== Homo sapiens Ubiquitin-like protein ATG12 (ATG12) [O94817] ==

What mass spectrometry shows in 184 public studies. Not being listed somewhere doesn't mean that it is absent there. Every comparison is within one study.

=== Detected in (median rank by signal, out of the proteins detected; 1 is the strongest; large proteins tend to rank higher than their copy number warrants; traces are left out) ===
* MDA-MB-415 cells	rank 1400 of 4000 (1 study)
* SK-N-BE(2) cells	rank 2200 of 7600 (1 study)
* white matter	rank 2200 of 6900 (1 study)
* iPSC-derived dopaminergic neurons	rank 2600 of 8800 (1 study)
* double-positive cells	rank 2100 of 5800 (1 study)
* HCC1937 cells	rank 1800 of 4100 (1 study)
* telencephalic organoids	rank 2200 of 5900 (1 study)
* neutrophils	rank 2200 of 5000 (1 study)
* KM12C cells	rank 2600 of 6800 (1 study)
* IMR-90 cells	rank 2700 of 7500 (1 study)
* neurons	rank 2400 of 5800 (1 study)
* CD4+CCR6+ T cells	rank 2300 of 5000 (1 study)
* KM12SM cells	rank 2700 of 6700 (1 study)
* THP-1 macrophages	rank 2800 of 6300 (2 studies)
* THP-1 macrophages (Homo sapiens with Vaccinia virus)	rank 3100 of 7200 (1 study)
* BT-20 cells	rank 2800 of 6000 (2 studies, 1300 to 4400)
* low-grade serous ovarian carcinoma cell lines	rank 2700 of 5500 (1 study)
* A549 cells (Homo sapiens with Simian adenovirus Y25 with Severe acute respiratory syndrome coronavirus 2)	rank 3000 of 6400 (1 study)
* neural progenitor cells	rank 3000 of 6500 (2 studies, 1700 to 4300)
* KM12L4a cells	rank 2900 of 5600 (1 study)
* Panc-1 cells	rank 3300 of 7200 (4 studies, 3000 to 5400)
* SNU-C5 cells (Homo sapiens with Escherichia coli)	rank 3700 of 9100 (1 study)
* SNU-C5 cells	rank 3500 of 8000 (1 study)
* jejunal mucosa	rank 3200 of 6400 (1 study)
* BLM cells	rank 3500 of 7700 (1 study)
* fibroblasts (Homo sapiens with Human betaherpesvirus 5)	rank 3300 of 6900 (1 study)
* PC-3 cells	rank 3400 of 7000 (2 studies, 1500 to 5300)
* jejunal enterocytes	rank 3200 of 6200 (1 study)
* cultured adipocytes	rank 3200 of 6000 (1 study)
* DAOY cells	rank 3400 of 7000 (1 study)
* renal proximal tubular epithelial cells (Homo sapiens with BK polyomavirus)	rank 3600 of 7500 (1 study)
* renal proximal tubular epithelial cells	rank 3600 of 7500 (1 study)
* gingival fibroblasts (Homo sapiens with Human alphaherpesvirus 1)	rank 3000 of 5200 (1 study)
* A673 cells	rank 3300 of 6300 (1 study)
* Jurkat cells	rank 3700 of 7600 (6 studies, 2500 to 6200)
* NCI-H1975 cells	rank 3800 of 7900 (1 study)
* urothelial cells	rank 3700 of 7500 (1 study)
* urothelial cells (Homo sapiens with BK polyomavirus)	rank 3700 of 7500 (1 study)
* blood platelets	rank 2700 of 4100 (1 study)
* OKF6/TERT1 cells	rank 2800 of 4100 (1 study)
* SW1463 cells	rank 4000 of 8600 (1 study)
* U937 cells	rank 3500 of 6400 (1 study)
* NCI-H2030 cells	rank 3900 of 7900 (1 study)
* jejunal enteroids	rank 3600 of 6700 (1 study)
* HFFF2 cells (Homo sapiens with Human betaherpesvirus 5)	rank 3600 of 6800 (1 study)
* SK-MEL-147 cells	rank 3900 of 8000 (1 study)
* SH-SY5Y cells	rank 4200 of 8900 (6 studies, 3700 to 6400)
* HCT116 cells	rank 4000 of 8200 (4 studies, 2000 to 6100)
* prostate cancer cells	rank 4400 of 9600 (1 study)
* mammary epithelial and breast cancer cell lines	rank 2900 of 4300 (1 study)
* pericytes (Homo sapiens with Severe acute respiratory syndrome coronavirus 2)	rank 3600 of 6500 (1 study)
* U1 cells (Homo sapiens with Human immunodeficiency virus 1)	rank 3600 of 6400 (1 study)
* foreskin fibroblasts	rank 3100 of 4800 (1 study)
* MIA PaCa-2 cells	rank 4000 of 7700 (2 studies)
* MCF10A cells	rank 3600 of 6400 (2 studies, 3400 to 3900)
* trophectoderm-like cells	rank 4200 of 8600 (1 study)
* tumor pericytes	rank 3400 of 5600 (1 study)
* MRC-5 cells (Homo sapiens with Simian adenovirus Y25 with Severe acute respiratory syndrome coronavirus 2)	rank 3600 of 5900 (1 study)
* Huh7 cells	rank 4400 of 9000 (4 studies, 1300 to 6500)
* K562 cells	rank 3900 of 7000 (8 studies, middle half 3700 to 4200)
* MRC-5 cells	rank 3600 of 5900 (1 study)
* HFFF2 cells	rank 3800 of 6700 (1 study)
* pericytes (Homo sapiens with Human immunodeficiency virus 1 with Severe acute respiratory syndrome coronavirus 2)	rank 3800 of 6500 (1 study)
* MV4-11 cells	rank 4000 of 7400 (3 studies, 3000 to 5700)
* intestinal organoid monolayers (Homo sapiens with microbial community)	rank 3800 of 6300 (1 study)
* iPSC-derived microglia	rank 3800 of 6500 (1 study)
* AsPC-1 cells	rank 3900 of 6700 (1 study)
* OV81.2 cells	rank 4100 of 7200 (1 study)
* MCF-7 cells	rank 4100 of 7300 (8 studies, middle half 3200 to 4800)
* SUM159PT cells	rank 3600 of 5600 (1 study)
* embryonic stem cells	rank 4600 of 9000 (3 studies, 3500 to 5100)
* microglia	rank 4100 of 7200 (1 study)
* dermal microvascular endothelial cells	rank 4000 of 6700 (2 studies, 3200 to 4700)
* cortical organoids	rank 3400 of 4900 (1 study)
* A2780 cells	rank 4300 of 7600 (2 studies, 3300 to 5200)
* HUVEC	rank 4400 of 7900 (2 studies, 4000 to 4700)
* ARPE-19 cells	rank 4000 of 6600 (2 studies, 2700 to 5300)
* THP-1 cells	rank 3800 of 6000 (4 studies, 1300 to 4200)
* naive T cells	rank 3700 of 5400 (1 study)
* cancer-associated fibroblasts	rank 4000 of 6400 (1 study)
* SaOS-2 cells	rank 4200 of 7000 (1 study)
* LPS141 cells	rank 4100 of 6600 (1 study)
* fibroblasts (Homo sapiens with human cytomegalovirus)	rank 4100 of 6600 (1 study)
* BT-474 cells	rank 3800 of 5800 (2 studies, 3700 to 3900)
* iPSC-derived astrocytes (Homo sapiens with JC polyomavirus)	rank 4300 of 7600 (1 study)
* SW620 cells	rank 4300 of 7300 (2 studies, 3400 to 5200)
* iPSC-derived myoblasts	rank 3800 of 5700 (1 study)
* Huh7 cells (Homo sapiens with SARS coronavirus)	rank 4000 of 6500 (1 study)
* HEK293T cells	rank 4500 of 8100 (7 studies, 3000 to 6800)
* A375 cells	rank 4000 of 6200 (2 studies, 3800 to 4100)
* HFFF-TERT fibroblasts (Homo sapiens with Human betaherpesvirus 5)	rank 4300 of 7000 (2 studies, 3100 to 5400)
* H460 cells	rank 4100 of 6500 (1 study)
* Ramos cells	rank 4100 of 6600 (1 study)
* T47D cells	rank 3800 of 5600 (1 study)
* MDA-MB-231-LM2 cells	rank 3800 of 5600 (1 study)
* MOLT-4 cells	rank 4000 of 6100 (1 study)
* breast tumor	rank 4200 of 6700 (1 study)
* SK-BR-3 cells	rank 3800 of 5600 (1 study)
* induced pluripotent stem cells	rank 4600 of 7800 (6 studies, 1400 to 6400)
* glioma stem cells	rank 4800 of 8500 (2 studies, 4700 to 4900)
* Calu-3 cells (Homo sapiens with Severe acute respiratory syndrome coronavirus 2)	rank 4500 of 7400 (1 study)
* placenta barrier model	rank 4400 of 7000 (1 study)
* dermal fibroblasts	rank 4000 of 5900 (3 studies, 3100 to 4100)
* tumor	rank 4200 of 6200 (1 study)
* LM2 cells	rank 4500 of 7100 (1 study)
* endothelial colony forming cells	rank 4800 of 8300 (1 study)
* HT-29 cells	rank 4600 of 7500 (1 study)
* cancer cell lines	rank 4300 of 6600 (1 study)
* SK-MEL-2 cells	rank 4300 of 6600 (1 study)
* pericytes	rank 4300 of 6500 (1 study)
* MM6 cells	rank 4100 of 5900 (1 study)
* cervical squamous cell carcinoma cells	rank 4300 of 6300 (1 study)
* HFFF-TERT fibroblasts (Homo sapiens with human cytomegalovirus)	rank 4600 of 7300 (1 study)
* lymphoma cell lines	rank 5200 of 9100 (1 study)
* leukemic stem/progenitor cells	rank 4800 of 7800 (1 study)
* SK-MEL-28 cells	rank 5700 of 11000 (1 study)
* 1321N1 cells	rank 5700 of 11000 (1 study)
* BJ-5ta cells	rank 4400 of 6400 (1 study)
* mobilized peripheral blood CD34+ cells	rank 5000 of 8300 (1 study)
* LP-1 cells	rank 5000 of 8100 (1 study)
* HepG2 cells	rank 5000 of 8200 (5 studies, 1200 to 6500)
* BT-549 cells	rank 4800 of 7500 (1 study)
* HFFF-TERT fibroblasts (Homo sapiens with Vaccinia virus)	rank 4600 of 6900 (2 studies, 3900 to 5300)
* HFFF-TERT fibroblasts	rank 4600 of 6900 (2 studies, 3800 to 5400)
* thoracic aorta	rank 4600 of 6800 (1 study)
* A431 cells	rank 5000 of 7900 (1 study)
* HAP1 cells	rank 5000 of 7900 (2 studies, 3900 to 6100)
* induced neurons	rank 4900 of 7600 (1 study)
* OPM-2 cells	rank 5100 of 8100 (1 study)
* lentoid bodies	rank 5300 of 8700 (1 study)
* U2OS cells	rank 5000 of 7700 (4 studies, 3500 to 6900)
* AML cells	rank 4600 of 6600 (1 study)
* SW480 cells	rank 5100 of 7900 (3 studies, 3500 to 6200)
* bone marrow mesenchymal stem cells	rank 4800 of 7100 (1 study)
* liver sinusoidal endothelial cells	rank 4700 of 6800 (1 study)
* kidney tubular epithelial cells	rank 5500 of 9200 (1 study)
* HEK293 cells	rank 5100 of 7900 (8 studies, middle half 4300 to 5200)
* iPSC-derived macrophages	rank 5500 of 9100 (1 study)
* MDA-MB-231 cells	rank 5300 of 8500 (4 studies, 3500 to 5400)
* MDA-MB-468 cells	rank 5300 of 8200 (2 studies, 3400 to 7200)
* WM239A cells	rank 5000 of 7200 (1 study)
* LS180 cells	rank 6200 of 11000 (1 study)
* cerebral organoids	rank 5200 of 7800 (1 study)
* T-ALL cells	rank 5200 of 7500 (1 study)
* A549 cells	rank 5400 of 8100 (5 studies, 2800 to 5500)
* prefrontal cortex	rank 5600 of 8500 (1 study)
* lung endothelial cells	rank 5800 of 8500 (1 study)
* kidney endothelial cells	rank 5900 of 8500 (1 study)
* embryoid bodies	rank 6500 of 9500 (1 study)
* Merkel cell carcinoma xenograft tumor (Homo sapiens with Mus musculus)	rank 6900 of 11000 (1 study)

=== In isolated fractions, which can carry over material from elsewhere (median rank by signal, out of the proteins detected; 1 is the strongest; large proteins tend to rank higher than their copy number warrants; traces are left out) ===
* IMR-90 cells, insoluble fraction	rank 1000 of 7300 (1 study)

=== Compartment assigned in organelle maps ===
* cytosol	HEK293 cells, SGBS adipocytes

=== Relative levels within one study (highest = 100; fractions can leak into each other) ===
* MCF7 cells 100, LCC2 cells 92, SK-BR-3 cells 88, HCC1954 cells 84, down to HCC1187 cells 40
* HCC1419 cells 100, MCF7 cells 64, BT-20 cells 56, MDA-MB-157 cells 54, down to HCC1143 cells 43
* SK-N-AS cells 100, CAL-33 cells 55, Jurkat cells 50, HEK293T cells 44
* PLC/PRF/5 cells 100, Hep3B cells 99, HuH-6 cells 96, HepG2 cells 94, down to PH5CH hepatocytes 4
* MCF7 cells 100, SK-MEL-2 cells 94, LPS141 cells 90, BLM cells 86, down to A431 cells 41
* PLC/PRF/5 cells 100, Hep3B cells 99, Huh-6 cells 97, HepG2 cells 94, down to PH5CM-LTb1 cells 3
* fractions of neural stem cells: cytosol 100, whole 98, nucleus 24

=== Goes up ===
* cultured human cells (FamC set) | Torin plus ATR inhibitor vs Torin alone | 1.5-fold (n=4)
* human HEK293T cells | MG132 vs DMSO in complete medium | 2.2-fold (n=4)
* human HEK293T cells | MG132 vs DMSO in cysteine-free medium | 2.6-fold (n=4)
* H9 human embryonic stem cells differentiating into induced neurons by NGN2 induction | day 1 vs day 0 of neuronal differentiation | 2.2-fold (n=2)
* H9 human embryonic stem cells differentiating into induced neurons by NGN2 induction | day 2 vs day 0 of neuronal differentiation | 2.4-fold (n=2)
* H9 human embryonic stem cells differentiating into induced neurons by NGN2 induction | day 4 vs day 0 of neuronal differentiation | 2.3-fold (n=2)
* H9 human embryonic stem cells differentiating into induced neurons by NGN2 induction | day 6 vs day 0 of neuronal differentiation | 2.3-fold (n=2)
* H9 human embryonic stem cells differentiating into induced neurons by NGN2 induction | day 12 vs day 0 of neuronal differentiation | 1.8-fold (n=2)
* human jejunal enteroids derived from adult stem cells | apical-out suspension culture vs Matrigel culture, both in differentiation medium for 6 days | 1.5-fold (n=4)
* human LNCaP cells grown in charcoal-stripped serum medium | 10 nM R1881 vs ethanol vehicle | 1.8-fold (n=3)
* human MCF10A cells | TGF-β1 (10 days) vs untreated | 1.3-fold (n=2)
* human MCF7 breast cancer cells | long-term estrogen-deprived (LTED) cells in their own estrogen-free medium vs parental cells in normal medium | 1.7-fold (n=3)
* human OPM2 multiple myeloma cells | 3 nM carfilzomib (16 h) vs DMSO | 1.3-fold (n=3)
* human PC3 prostate cancer cells vs human RWPE-1 benign prostate epithelial cells | PC3 prostate cancer cells vs benign RWPE-1 cells, both in MEM | 1.7-fold (n=3)
* in vitro differentiated human SGBS adipocytes | 10 µM TBBPS vs DMSO (4 days) | 1.7-fold (n=4)
* in vitro differentiated human SGBS adipocytes | 10 µM TCBPS vs DMSO (4 days) | 1.6-fold (n=4)
* in vitro differentiated human SGBS adipocytes | 10 µM TBBPS vs DMSO (8 days) | 1.6-fold (n=4)

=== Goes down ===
* human A549 cells | PR8 wild-type influenza A virus infection vs mock | 1.7-fold (n=6)
* human A549 cells | PR8 virus with NS1 F103/M106 infection vs mock | 2.2-fold (n=6)
* human Ff-I01 iPSCs differentiated into hepatocyte-like cells in 2D culture | day 4 of differentiation vs day 0 iPSCs | 1.7-fold (n=2)
* human Ff-I01 iPSCs differentiated into hepatocyte-like cells in 2D culture | day 7 of differentiation vs day 0 iPSCs | 1.8-fold (n=3)
* human Ff-I01 iPSCs differentiated into hepatocyte-like cells in 2D culture | day 9 of differentiation vs day 0 iPSCs | 2.4-fold (n=3)
* human Ff-I01 iPSCs differentiated into hepatocyte-like cells in 2D culture | day 11 of differentiation vs day 0 iPSCs | 2.6-fold (n=3)
* human Ff-I01 iPSCs differentiated into hepatocyte-like cells in 2D culture | day 13 of differentiation vs day 0 iPSCs | 2-fold (n=3)
* human SUM159 breast cancer cells | MZ1-resistant vs parental | 1.7-fold (n=4)
* human U251 glioblastoma cells under continuous temozolomide treatment | temozolomide for 6 days vs untreated | 2.4-fold (n=5)
* tissue-engineered human veins | reconditioning with whole blood vs decellularized | 2-fold (n=15)

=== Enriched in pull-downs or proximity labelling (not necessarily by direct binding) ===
* anti-FLAG pull-downs from human HEK293T cells | FLAG-GABARAPL1 pull-down vs control | quantified only in GABARAPL1 WT (n=2)

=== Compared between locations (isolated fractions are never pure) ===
* Homo sapiens CD4+ T cells | nucleus vs cytosol, resting cells | 3.3-fold lower (n=3)
* Homo sapiens CD4+ T cells | membrane/organelle fraction vs cytosol, resting cells | 2.4-fold lower (n=3)
* Homo sapiens | HepG2 cells vs PH5CH hepatocytes | 21-fold higher (n=3)
* Homo sapiens | HLE cells vs PH5CH hepatocytes | 20-fold higher (n=3)
* human neural stem cells | nucleus vs whole cell input | 3.5-fold lower (n=4)
* human neural stem cells | nucleus vs cytosol | 3.5-fold lower (n=4)
* Homo sapiens | hSYN1::dTomato+ neurons vs SOX2::EGFP+ progenitors at day 40 | 1.5-fold lower (n=3)